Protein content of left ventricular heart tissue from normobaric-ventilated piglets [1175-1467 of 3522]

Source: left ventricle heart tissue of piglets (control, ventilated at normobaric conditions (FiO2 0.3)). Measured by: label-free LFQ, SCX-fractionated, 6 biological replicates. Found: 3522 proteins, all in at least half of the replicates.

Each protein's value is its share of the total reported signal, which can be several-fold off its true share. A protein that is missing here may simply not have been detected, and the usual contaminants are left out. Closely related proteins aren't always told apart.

• TNXB, Tenascin XB [K7GRK7] — 75 ppm
• FDPS, Farnesyl pyrophosphate synthase [D0G6X4] — 75 ppm
• OXSR1, Serine/threonine-protein kinase OSR1 [Q863I2] — 75 ppm
• P15980, SLA class II histocompatibility antigen, DQ haplotype C alpha chain — 75 ppm
• THOP1, Thimet oligopeptidase [P47788] — 75 ppm
• I3LEQ7, deleted — 75 ppm
• RTRAF, RNA transcription, translation and transport factor protein [F1SFF4] — 74 ppm
• SCARB2, Scavenger receptor class B member 2 [A0A5G2QG17] — 74 ppm
• EEA1, Early endosome antigen 1 [A0A5G2RJ76] — 74 ppm
• BANF1, BAF nuclear assembly factor 1 [F1RU33] — 74 ppm
• CAP2, Adenylyl cyclase-associated protein [F1RUJ0] — 73 ppm
• A0A286ZN89, PDZ domain-containing protein — 73 ppm
• SNX2, Sorting nexin-2 [A0A286ZUZ1] — 73 ppm
• MIX23, Protein MIX23 (Coiled-coil domain-containing protein 58) [A0A5G2QWQ4] — 73 ppm
• DNAJA3, DnaJ heat shock protein family (Hsp40) member A3 [I3LLG4] — 73 ppm
• RPL34, Large ribosomal subunit protein eL34 [Q29223] — 73 ppm
• AHNAK2, PDZ domain-containing protein [A0A287AE45] — 72 ppm
• A0A287AXU0, deleted — 72 ppm
• A0A287BF73, deleted — 72 ppm
• APMAP, Adipocyte plasma membrane-associated protein [A0A287A6K7] — 72 ppm
• LRRCC1, Leucine rich repeat and coiled-coil centrosomal protein 1 [F1RXB7] — 72 ppm
• RPS12, Small ribosomal subunit protein eS12 [P46405] — 72 ppm
• S100A8, Protein S100 (S100 calcium-binding protein) [C3S7K5] — 72 ppm
• PTBP1, Polypyrimidine tract-binding protein 1 [Q29099] — 72 ppm
• TMEM43, Transmembrane protein 43 [F1SPI1] — 71 ppm
• S100A13, Protein S100-A13 (S100 calcium binding protein A13) [K9J4R8] — 71 ppm
• TTLL3, Tubulin tyrosine ligase like 3 [A0A5G2REK8] — 71 ppm
• RBPMS, RNA binding protein, mRNA processing factor (RNA-binding protein with multiple splicing isoform A) [F1RX64] — 71 ppm
• NACA, NAC-A/B domain-containing protein [A0A5G2R5U8] — 71 ppm
• HNRNPF, Heterogeneous nuclear ribonucleoprotein F [F1RG16] — 71 ppm
• CA1, Carbonic anhydrase (EC 4.2.1.1) [A0A287AI92] — 71 ppm
• TSFM, Elongation factor Ts, mitochondrial (EF-Ts) (EF-TsMt) [A0A5G2QFS9] — 71 ppm
• CHCHD10, Coiled-coil-helix-coiled-coil-helix domain containing 10 [F1RL20] — 71 ppm
• XPNPEP1, X-prolyl aminopeptidase (Aminopeptidase P) 1, soluble (X-prolyl aminopeptidase 1) (Xaa-Pro aminopeptidase 1 isoform 1) (Xaa-Pro aminopeptidase 1 isoform X1) [K9IVF7] — 71 ppm
• ARPC2, Arp2/3 complex 34 kDa subunit [F1SS01] — 71 ppm
• DNPEP, Aspartyl aminopeptidase (EC 3.4.11.21) [F1SR76] — 70 ppm
• MDP1, Magnesium dependent phosphatase 1 (Magnesium-dependent phosphatase 1 isoform 1) [A0A287B391] — 70 ppm
• RPS11, Small ribosomal subunit protein uS17 (40S ribosomal protein S11) [F2Z4Y8] — 70 ppm
• CASP3, Caspase-3 [Q95ND5] — 70 ppm
• APRT, Adenine phosphoribosyltransferase [F1S6K5] — 70 ppm
• GSPT1, G1 to S phase transition 1 [A0A287AMP7] — 70 ppm
• NOC2L, Nucleolar complex protein 2 homolog [A0A287A6S6] — 70 ppm
• FUNDC2, FUN14 domain-containing protein 2 [Q864V5] — 70 ppm
• CHMP4B, Charged multivesicular body protein 4B [F1S4Z2] — 70 ppm
• LXN, Latexin [I3LN84] — 70 ppm
• SNRPD3, Small nuclear ribonucleoprotein Sm D3 (Sm-D3) (snRNP core protein D3) [A0A5G2QV25] — 69 ppm
• LZIC, Leucine zipper and CTNNBIP1 domain containing [A0A287A837] — 69 ppm
• HSD17B4, Hydroxysteroid 17-beta dehydrogenase 4 (Peroxisomal multifunctional enzyme type 2 isoform 2) [I3LEF8] — 69 ppm
• NAP1L1, Nucleosome assembly protein 1 like 1 [A0A287BN67] — 69 ppm
• SVIL, Supervillin [A0A287A071] — 69 ppm
• MAP7D1, MAP7 domain containing 1 [A0A286ZJM7] — 69 ppm
• NEK6, Serine/threonine-protein kinase Nek6 [A2BD05] — 69 ppm
• COPS6, COP9 signalosome complex subunit 6 [A7TX81] — 69 ppm
• PSMC4, Proteasome 26S subunit, ATPase 4 [A0A287B4P8] — 69 ppm
• TFAM, Transcription factor A, mitochondrial [Q5D144] — 69 ppm
• ITGA7, Integrin subunit alpha 7 [A0A5G2RFV8] — 68 ppm
• DTNA, Dystrobrevin [A0A287BEJ8] — 68 ppm
• SCO1, Synthesis of cytochrome C oxidase 1 [A0A287ACH8] — 68 ppm
• HMOX2, Heme oxygenase (EC 1.14.14.18) [F1RK58] — 68 ppm
• RPL13A, Large ribosomal subunit protein uL13 [Q95307] — 68 ppm
• NUDC, Nuclear migration protein nudC (Nuclear distribution protein C homolog) [A0A287B8R2] — 68 ppm
• LYRM4, LYR motif containing 4 [A0A287AUJ0] — 68 ppm
• ANXA4, Annexin A4 [P08132] — 68 ppm
• A0A480T5S7, Ras-related protein Rab-7a isoform X1 — 68 ppm
• CISD2, CDGSH iron-sulfur domain-containing protein 2 [F1S108] — 68 ppm
• RILP, Rab interacting lysosomal protein [A0A5G2QQ68] — 68 ppm
• LTF, Lactotransferrin [P14632] — 68 ppm
• NAMPT, Nicotinamide phosphoribosyltransferase [Q52I78] — 68 ppm
• PPID, Peptidylprolyl isomerase D [F1RTY6] — 67 ppm
• CMPK2, Cytidine/uridine monophosphate kinase 2 [A0A5G2RG89] — 67 ppm
• STT3A, dolichyl-diphosphooligosaccharide--protein glycotransferase (EC 2.4.99.18) [A0A287AFH3] — 67 ppm
• QARS1, glutamine--tRNA ligase (EC 6.1.1.18) (Glutaminyl-tRNA synthetase) [M3TYW5] — 67 ppm
• SERPINB9, Serpin family B member 9 [A0A5G2R6M7] — 67 ppm
• UBE3C, HECT-type E3 ubiquitin transferase (EC 2.3.2.26) [A0A5G2Q932] — 67 ppm
• RBM14, RNA binding motif protein 14 (RNA-binding protein 14 isoform 1) [A0A287B401] — 67 ppm
• PCDH7, Protocadherin 7 [A0A5G2QXC2] — 67 ppm
• A0A5G2RAK4, deleted — 67 ppm
• TMX1, Thioredoxin-related transmembrane protein 1 [A0A5G2QYQ1] — 67 ppm
• AAK1, AP2-associated protein kinase 1 [F1SPM8] — 66 ppm
• NADK2, NAD kinase 2, mitochondrial (EC 2.7.1.23) (NAD kinase domain-containing protein 1, mitochondrial) [F1SNB7] — 66 ppm
• MVP, Major vault protein [I3LQ79] — 66 ppm
• DTYMK, dTMP kinase (EC 2.7.4.9) [A0A286ZYH6] — 66 ppm
• AHSA1, Activator of HSP90 ATPase activity 1 [A0A5G2RCN0] — 66 ppm
• ARVCF, ARVCF delta catenin family member [F1RHN2] — 66 ppm
• TWF2, Twinfilin actin binding protein 2 [A0A5G2Q7I8] — 66 ppm
• KIF5C, Kinesin-like protein [I3LUB8] — 66 ppm
• HSF4, Heat shock transcription factor 4 [A0A5G2QL69] — 66 ppm
• ISYNA1, Inositol-3-phosphate synthase 1 (EC 5.5.1.4) [A0A287BDF8] — 66 ppm
• SMCHD1, Structural maintenance of chromosomes flexible hinge domain containing 1 [A0A5G2R1S8] — 66 ppm
• CLIC5, Chloride intracellular channel protein [A0A5G2QKB6] — 66 ppm
• PACS1, Phosphofurin acidic cluster sorting protein 1 [A0A287BMC4] — 65 ppm
• MAP2K2, Dual specificity mitogen-activated protein kinase kinase 2 (Mitogen-activated protein kinase kinase 2) [K7GPS0] — 65 ppm
• COPS5, COP9 signalosome subunit 5 [A0A287A976] — 65 ppm
• KLC1, Kinesin light chain [A0A287ARA5] — 65 ppm
• ERO1A, Endoplasmic reticulum oxidoreductase 1 alpha [A0A5S6I475] — 65 ppm
• SNRNP70, U1 small nuclear ribonucleoprotein 70 kDa [A0A287AJ85] — 65 ppm
• KPNA1, Importin subunit alpha [C6K7H9] — 65 ppm
• DBNL, Drebrin like [F1ST81] — 65 ppm
• RALA, RAS like proto-oncogene A (Ras-related protein Ral-A isoform X1) [I3LAJ6] — 65 ppm
• ATP5IF1, ATPase inhibitor, mitochondrial [Q29307] — 65 ppm
• PSMD13, 26S proteasome non-ATPase regulatory subunit 13 [A0A5G2QHX0] — 65 ppm
• SOD3, Superoxide dismutase [I3LUD1] — 65 ppm
• GNAS, Guanine nucleotide-binding protein G(s) subunit alpha [P29797] — 64 ppm
• ITGB6, Integrin beta-6 [Q1RPR6] — 64 ppm
• NCL, Nucleolin [A0A5G2QXD8] — 64 ppm
• APIP, Methylthioribulose-1-phosphate dehydratase (MTRu-1-P dehydratase) (EC 4.2.1.109) (APAF1-interacting protein) [A0A5G2QPH4] — 64 ppm
• A0A287BBK0, deleted — 64 ppm
• EFHD1, EF-hand domain family member D1 [F1SMT0] — 64 ppm
• PNPT1, polyribonucleotide nucleotidyltransferase (EC 2.7.7.8) (Polynucleotide phosphorylase 1) [A0A5G2R6M2] — 64 ppm
• AP2B1, AP complex subunit beta [A0A480V5W1] — 64 ppm
• CYRIB, CYFIP related Rac1 interactor B [A0A287A7Y8] — 64 ppm
• CUL5, Cullin 5 [I3LFR2] — 64 ppm
• GNPDA1, Glucosamine-6-phosphate isomerase (EC 3.5.99.6) (Glucosamine-6-phosphate deaminase) [A0A287AHC2] — 63 ppm
• CAPN1, Calpain-1 catalytic subunit [P35750] — 63 ppm
• MCEE, MCEE (Methylmalonyl-CoA epimerase) [A0A286ZW02] — 63 ppm
• CSNK2A1, Casein kinase 2 alpha 1 [A0A5G2R4G4] — 63 ppm
• PPP3CB, Serine/threonine-protein phosphatase (EC 3.1.3.16) [K7GMY6] — 63 ppm
• UNC45B, Protein unc-45 homolog B [A0A5G2QDP0] — 63 ppm
• AFM, Afamin [F1RUM1] — 63 ppm
• CYB5B, Cytochrome b5 type B [A0A5G2QSC0] — 63 ppm
• CCDC9B, Coiled-coil domain containing 9B [F1SS33] — 63 ppm
• RPL3L, Ribosomal protein L3 like [A0A287BKN5] — 63 ppm
• COPS4, COP9 signalosome complex subunit 4 [A7Y521] — 63 ppm
• SMS, Spermine synthase [K7GPY8] — 63 ppm
• SNX1, Sorting nexin-1 [A0A480LB97] — 63 ppm
• PPP2R2A/PPP2R2B, Serine/threonine-protein phosphatase 2A 55 kDa regulatory subunit B alpha isoform [Q29090] — 63 ppm
• EIF5, Eukaryotic translation initiation factor 5 [A0A287A7Q7] — 62 ppm
• SERPINB1, Leukocyte elastase inhibitor [P80229] — 62 ppm
• DCPS, m7GpppX diphosphatase [Q8MIZ3] — 62 ppm
• IGBP1, Immunoglobulin binding protein 1 [K7GQ35] — 62 ppm
• SARS2, serine--tRNA ligase (EC 6.1.1.11) (Seryl-tRNA synthetase) (Seryl-tRNA(Ser/Sec) synthetase) [F1RI32] — 62 ppm
• OPTN, Optineurin [Q7YS99] — 62 ppm
• SSPN, Sarcospan [F1SG75] — 62 ppm
• TOM1, Target of myb1 membrane trafficking protein [A0A287AZ22] — 62 ppm
• FARSA, phenylalanine--tRNA ligase (EC 6.1.1.20) [A0A5G2QQL7] — 62 ppm
• HNMT, Histamine N-methyltransferase (EC 2.1.1.8) [A0A287AA45] — 62 ppm
• HNRNPH3, Heterogeneous nuclear ribonucleoprotein H3 (Heteroous nuclear ribonucleoprotein H3) [A0A5K1TZB6] — 62 ppm
• C6orf136, Chromosome 6 open reading frame 136 [F1RU84] — 62 ppm
• RRAD, GTP-binding protein [A0A286ZSB2] — 62 ppm
• DARS1, Aspartate--tRNA ligase, cytoplasmic (EC 6.1.1.12) (Aspartyl-tRNA synthetase) [A0A286ZYS2] — 62 ppm
• PURB, Purine rich element binding protein B (Transcriptional activator protein Pur-beta) [A0A287A4H2] — 62 ppm
• A0A287ARA3, SUMO-activating enzyme subunit 2 — 62 ppm
• SH3KBP1, SH3 domain containing kinase binding protein 1 (SH3 domain-containing kinase-binding protein 1 isoform b) [A0A480QB06] — 62 ppm
• USP9X, ubiquitinyl hydrolase 1 (EC 3.4.19.12) [A0A287ACW6] — 62 ppm
• CAND2, Cullin associated and neddylation dissociated 2 (putative) [F1SQ89] — 62 ppm
• EMD, Emerin [A0A0U2ETD0] — 61 ppm
• A0A287BGH9, deleted — 61 ppm
• FLNA, Filamin A [A0A286ZXU2] — 61 ppm
• NES, Nestin [I3LNY6] — 61 ppm
• SUOX, sulfite oxidase (EC 1.8.3.1) [F1SPH2] — 61 ppm
• CRKL, CRK like proto-onco, adaptor protein [F1RKX9] — 61 ppm
• YAP1, Yes1 associated transcriptional regulator [A0A286ZNK4] — 61 ppm
• A0A286ZRK0, Thymopoietin — 61 ppm
• PPP4R2, Protein phosphatase 4 regulatory subunit 2 [A0A287AZP4] — 61 ppm
• ITGB1BP2, Integrin beta-1-binding protein 2 [Q462R2] — 61 ppm
• PITRM1, Pitrilysin metalloproteinase 1 [A0A287BCS4] — 61 ppm
• PSMF1, Proteasome inhibitor PI31 subunit [A0A287ALF9] — 61 ppm
• DHRS7, Dehydrogenase/reductase 7 (Dehydrogenase/reductase SDR family member 7 isoform 1) [F1SSI2] — 61 ppm
• MYBBP1A, MYB binding protein 1a [A0A286ZYY8] — 61 ppm
• LMAN1, Lectin, mannose binding 1 (Protein ERGIC-53) [F1SMS8] — 61 ppm
• ACIN1, Apoptotic chromatin condensation inducer 1 [F1S9D1] — 61 ppm
• DAP3, Small ribosomal subunit protein mS29 [F1RLM4] — 61 ppm
• EIF3C, Eukaryotic translation initiation factor 3 subunit C (eIF3c) (Eukaryotic translation initiation factor 3 subunit 8) (eIF3 p110) [A0A287AVR0] — 60 ppm
• FAH, Fumarylacetoacetase (EC 3.7.1.2) (Fumarylacetoacetate hydrolase) [A0A5G2QPJ7] — 60 ppm
• GANAB, Neutral alpha-glucosidase AB [P79403] — 60 ppm
• VARS1, Valine--tRNA ligase (EC 6.1.1.9) (Valyl-tRNA synthetase) [A0A287BPW4] — 60 ppm
• PRDX5, Peroxiredoxin-5 (EC 1.11.1.24) [A0A5G2R9D6] — 60 ppm
• SMYD5, Histone-lysine N-trimethyltransferase SMYD5 (EC 2.1.1.372) (SET and MYND domain-containing protein 5) ([histone H4]-lysine20 N-trimethyltransferase SMYD5) [A0A480ETD9] — 60 ppm
• PSMD14, 26S proteasome non-ATPase regulatory subunit 14 (Proteasome 26S subunit, non-ATPase 14) [F1RPQ3] — 60 ppm
• PARVA, Parvin alpha [A0A5G2QCR7] — 60 ppm
• LAMP2, Lysosomal associated membrane protein 2 [F1RUC0] — 60 ppm
• APOE, Apolipoprotein E [P18650] — 60 ppm
• NONO, Non-POU domain containing octamer binding [A0A287AW58] — 60 ppm
• PROB1, Proline-rich basic protein 1 [F1RGH4] — 60 ppm
• ECPAS, Ecm29 proteasome adaptor and scaffold [A0A287ARA7] — 60 ppm
• PSMD1, 26S proteasome non-ATPase regulatory subunit 1 [F1SMW9] — 60 ppm
• COPS2, COP9 signalosome subunit 2 [A7TX82] — 60 ppm
• CYP27A1, Cytochrome P450 family 27 subfamily A member 1 (Sterol 26-hydroxylase, mitochondrial) [F1SRX1] — 60 ppm
• FTL, Ferritin [F1RIP3] — 59 ppm
• PSMD6, Proteasome 26S subunit, non-ATPase 6 [F1SGF1] — 59 ppm
• VCAN, Versican [I3LFP3] — 59 ppm
• DNM2, dynamin GTPase (EC 3.6.5.5) [A0A287A7R6] — 59 ppm
• DNAJA2, DnaJ heat shock protein family (Hsp40) member A2 [F1RP05] — 59 ppm
• TMED10, Transmembrane emp24 domain-containing protein 10 (Transmembrane p24 trafficking protein 10) [A0A286ZV95] — 59 ppm
• PABPC1, Polyadenylate-binding protein (PABP) [F2Z557] — 59 ppm
• COX19, Cytochrome c oxidase assembly factor COX19 [A0A287AQK8] — 59 ppm
• RARS1, Arginine--tRNA ligase, cytoplasmic (EC 6.1.1.19) (Arginyl-tRNA synthetase) [A0A5G2RDY5] — 59 ppm
• NTAQ1, Protein N-terminal glutamine amidohydrolase (EC 3.5.1.122) (Protein NH2-terminal glutamine deamidase) [F1RR17] — 59 ppm
• BCS1L, Mitochondrial chaperone BCS1 (BCS1-like protein) [A0A287AKM3] — 59 ppm
• MECP2, Methyl-CpG binding protein 2 [A0A5G2QE26] — 59 ppm
• PCBD1, 4a-hydroxytetrahydrobiopterin dehydratase (EC 4.2.1.96) [F1SUB1] — 59 ppm
• PPP2R5A, Serine/threonine-protein phosphatase 2A 56 kDa regulatory subunit [F1S2V7] — 59 ppm
• AASS, Aminoadipate-semialdehyde synthase [A0A287BAZ8] — 59 ppm
• F1RZH8, deleted — 58 ppm
• FUBP1, Far upstream element binding protein 1 [A0A287ABG1] — 58 ppm
• RBP4, Retinol-binding protein 4 [P27485] — 58 ppm
• PDP1, Pyruvate dehydrogenase phosphatase catalytic subunit 1 (Pyruvate dehyrogenase phosphatase catalytic subunit 1) [F1RY43] — 58 ppm
• CMBL, Carboxymethylenebutenolidase homolog [A0A287A6V9] — 58 ppm
• ALDH18A1, Delta-1-pyrroline-5-carboxylate synthase [F1SC47] — 58 ppm
• CRELD1, protein disulfide-isomerase (EC 5.3.4.1) [F1SQD9] — 58 ppm
• AIP, Aryl hydrocarbon receptor interacting protein [F1RUZ6] — 58 ppm
• RTCA, RNA 3'-terminal-phosphate cyclase (ATP) (EC 6.5.1.4) (RNA terminal phosphate cyclase domain-containing protein 1) [F1S564] — 58 ppm
• PBXIP1, PBX homeobox interacting protein 1 (Pre-B-cell leukemia transcription factor-interacting protein 1 isoform 1) [A0A287BL58] — 58 ppm
• C9H11orf54, Chromosome 9 C11orf54 homolog (Ester hydrolase C11orf54 isoform a) [F1STK8] — 57 ppm
• ARL8A, ADP ribosylation factor like GTPase 8A [A0A287A2L0] — 57 ppm
• TAPBP, TAP binding protein [A0A287A1Y1] — 57 ppm
• TKFC, Triokinase/FMN cyclase [F1RKQ4] — 57 ppm
• A0A286ZMT8, deleted — 57 ppm
• TUBB2B, Tubulin beta chain [A0A287B5H7] — 57 ppm
• A0A5G2R9K2, deleted — 57 ppm
• ACTR2, Actin related protein 2 [A0A5G2RE71] — 57 ppm
• MTRES1, Mitochondrial transcription rescue factor 1 (Uncharacterized protein C6orf203 homolog) [A0A287BK29] — 57 ppm
• U2AF2, Splicing factor U2AF subunit (U2 snRNP auxiliary factor large subunit) [A0A481APG3] — 56 ppm
• CCAR2, Cell cycle and apoptosis regulator 2 [F1RMA3] — 56 ppm
• VTN, Vitronectin [P48819] — 56 ppm
• LAMTOR3, Ragulator complex protein LAMTOR3 (Late endosomal/lysosomal adaptor and MAPK and MTOR activator 3) [F2Z5B8] — 56 ppm
• TRIM55, Tripartite motif containing 55 [F1RTY9] — 56 ppm
• TRIAP1, TP53 regulated inhibitor of apoptosis 1 [A0A287A1E1] — 56 ppm
• RPL24, Ribosomal protein L24 [A0A5G2QUI7] — 55 ppm
• TMEM70, Transmembrane protein 70 (Transmembrane protein 70, mitochondrial isoform a) [I3LPM1] — 55 ppm
• F1S5S1, deleted — 55 ppm
• SRRM1, Serine and arginine repetitive matrix 1 [A0A287AAV3] — 55 ppm
• RPL35, Large ribosomal subunit protein uL29 [Q29361] — 55 ppm
• LGMN, Legumain (EC 3.4.22.34) (Asparaginyl endopeptidase) (Protease, cysteine 1) [I3LKM9] — 55 ppm
• COQ4, Ubiquinone biosynthesis protein COQ4 homolog, mitochondrial (Coenzyme Q biosynthesis protein 4 homolog) [F1RR97] — 55 ppm
• RCN1, Reticulocalbin-1 [F1SGP8] — 55 ppm
• ITGA5, Integrin subunit alpha 5 [A0A5G2QK84] — 55 ppm
• ARCN1, Coatomer subunit delta [A0A287AL76] — 55 ppm
• ZBP1, Z-DNA binding protein 1 [A0A288CFW7] — 55 ppm
• MYZAP, Myocardial zonula adherens protein [F1RZH1] — 55 ppm
• FARSB, Phenylalanine--tRNA ligase beta subunit (EC 6.1.1.20) (Phenylalanyl-tRNA synthetase beta subunit) [A0A5G2QCB3] — 55 ppm
• INPP1, Inositol polyphosphate 1-phosphatase isoform X1 (Inositol polyphosphate-1-phosphatase) [F1SN51] — 55 ppm
• DDOST, Dolichyl-diphosphooligosaccharide--protein glycosyltransferase 48 kDa subunit [Q29381] — 55 ppm
• GPD2, Glycerol-3-phosphate dehydrogenase (EC 1.1.5.3) [A0A286ZKW5] — 55 ppm
• TACC2, Transforming acidic coiled-coil-containing protein 2 [I3LM30] — 55 ppm
• RPL23A, Ribosomal protein L23a [A0A286ZL51] — 55 ppm
• COPS8, COP9 signalosome complex subunit 8 [A0A5G2RIY7] — 55 ppm
• PRKAG1, 5'-AMP-activated protein kinase subunit gamma-1 [Q09138] — 54 ppm
• ADK, Adenosine kinase (AK) (EC 2.7.1.20) (Adenosine 5'-phosphotransferase) [A0A5G2R0F5] — 54 ppm
• MRPS23, Mitochondrial ribosomal protein S23 [A0A287AEW3] — 54 ppm
• PSMB7, Proteasome subunit beta type-7 [A1XQU1] — 54 ppm
• SRSF1, Serine/arginine-rich splicing factor 1 [Q3YLA6] — 54 ppm
• INHCA, Inhibitor of carbonic anhydrase [Q29545] — 54 ppm
• TPR, Nucleoprotein TPR [F1S300] — 54 ppm
• ATAD1, ATPase family AAA domain containing 1 [F2Z5H2] — 54 ppm
• RBX1, E3 ubiquitin-protein ligase RBX1 [A0A287B501] — 54 ppm
• TPP1, Tripeptidyl-peptidase 1 (EC 3.4.14.9) (Tripeptidyl aminopeptidase) (Tripeptidyl-peptidase I) [A0A287AM42] — 54 ppm
• A0A5G2QM05, Ig-like domain-containing protein — 53 ppm
• TSC22D1, TSC22 domain family member 1 (TSC22 domain family protein 1 isoform 2) [A0A286ZJA6] — 53 ppm
• MTFP1, Mitochondrial fission process protein 1 (Mitochondrial 18 kDa protein) [F1RFC8] — 53 ppm
• RPS23, Small ribosomal subunit protein uS12 [Q6SA96] — 53 ppm
• MPI, Mannose-6-phosphate isomerase (EC 5.3.1.8) [A0A287BNZ5] — 53 ppm
• HTT, Huntingtin [A0A287B2T0] — 53 ppm
• DNAJC19, DnaJ heat shock protein family (Hsp40) member C19 [A0A5G2QHE0] — 53 ppm
• MCFD2, Multiple coagulation factor deficiency 2, ER cargo receptor complex subunit [I3LV84] — 53 ppm
• CAMK2G, calcium/calmodulin-dependent protein kinase (EC 2.7.11.17) [A0A287BS43] — 53 ppm
• A0A287BMT4, Ig-like domain-containing protein — 53 ppm
• PPP5C, Serine/threonine-protein phosphatase (EC 3.1.3.16) [F1RM25] — 53 ppm
• A0A5G2QUG9, Nicotinate phosphoribosyltransferase (EC 6.3.4.21) (Nicotinate phosphoribosyltransferase domain-containing protein 1) — 53 ppm
• MRPL40, Large ribosomal subunit protein mL40 [A0A286ZP98] — 53 ppm
• RBM24, RNA binding motif protein 24 [A0A286ZUA3] — 53 ppm
• KIF5B, Kinesin-like protein [F1RWC5] — 53 ppm
• LIN7C, Protein lin-7 homolog [A0A5G2QHL3] — 53 ppm
• PRUNE1, Prune exopolyphosphatase 1 [A0A5G2Q9P0] — 53 ppm
• NDUFAF4, NADH dehydrogenase [ubiquinone] 1 alpha subcomplex assembly factor 4 [F1RY01] — 53 ppm
• CACYBP, Calcyclin-binding protein [F1S710] — 53 ppm
• ATP6V1A, V-type proton ATPase catalytic subunit A [Q29048] — 53 ppm
• CAVIN3, Caveolae associated protein 3 [F1RMM0] — 53 ppm
• A0A286ZLX7, Tumor protein D52 isoform 5 — 53 ppm
• DPY30, Dpy-30 histone methyltransferase complex regulatory subunit (Protein dpy-30 homolog isoform 1) [F2Z5F7] — 53 ppm
• EIF3F, Eukaryotic translation initiation factor 3 subunit F (eIF3f) (Eukaryotic translation initiation factor 3 subunit 5) (eIF-3-epsilon) (eIF3 p47) [A0A287ARI1] — 53 ppm
• LRRC7, Leucine rich repeat containing 7 [A0A5G2QT01] — 53 ppm
• RPN2, Dolichyl-diphosphooligosaccharide--protein glycosyltransferase subunit 2 [Q9GL01] — 53 ppm
• HSPA12B, Heat shock protein family A (Hsp70) member 12B [A0A287A935] — 53 ppm
• NENF, Neudesin neurotrophic factor [A0A287B654] — 53 ppm
• MRPL41, Mitochondrial ribosomal protein L41 [A0A287AWS0] — 53 ppm
• ASPH, Aspartate beta-hydroxylase [A0A287B6M7] — 52 ppm
• MAPK1, Mitogen-activated protein kinase (EC 2.7.11.24) [A0A5G2RG05] — 52 ppm
• CIAPIN1, Anamorsin (Cytokine-induced apoptosis inhibitor 1) (Fe-S cluster assembly protein DRE2 homolog) [I3L704] — 52 ppm
• MFN2, Mitofusin 2 (Mitofusin-2 isoform X1) [A0A287BLE2] — 52 ppm
• A0A286ZS27, deleted — 52 ppm
• CTNND1, Catenin delta 1 [F1SJY6] — 52 ppm
• LAMTOR5, Ragulator complex protein LAMTOR5 [Q66X52] — 52 ppm
• DYNC1LI2, Dynein light intermediate chain [A0A5G2QHF0] — 52 ppm
• COMMD9, COMM domain containing 9 [A0A5G2QQT4] — 52 ppm
• RAB21, Ras-related protein Rab-21 [A0A287A4W6] — 52 ppm
• LGALSL, Galectin [I3L8J2] — 52 ppm
• PITPNA, Phosphatidylinositol transfer protein alpha [A0A5G2R815] — 52 ppm
• SIRT3, Sirtuin 3 [A0A5G2QT49] — 52 ppm
• MRPS15, Small ribosomal subunit protein uS15m (28S ribosomal protein S15, mitochondrial) [A0A287AKS1] — 52 ppm
• GRB2, Growth factor receptor bound protein 2 (Growth factor receptor-bound protein 2 isoform 1) [B6E241] — 52 ppm
• RPL28, Large ribosomal subunit protein eL28 (60S ribosomal protein L28) [A0A287AAH8] — 52 ppm
• PFKP, ATP-dependent 6-phosphofructokinase (ATP-PFK) (Phosphofructokinase) (EC 2.7.1.11) (Phosphohexokinase) [F1RX49] — 52 ppm